Glycine max Q03773 (Glucan endo-1,3-beta-glucosidase)

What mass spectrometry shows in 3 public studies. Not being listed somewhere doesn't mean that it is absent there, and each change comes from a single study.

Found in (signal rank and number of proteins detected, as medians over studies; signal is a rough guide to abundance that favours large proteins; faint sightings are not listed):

  root [#46 of 5500 (1 study)]
  leaf [#160 of 4500 (2 studies, 39 to 270)]

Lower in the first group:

  low phosphate vs high phosphate [first trifoliate leaves of soybean (Williams 82) seedlings grown hydroponically]: 2.5-fold (n=3)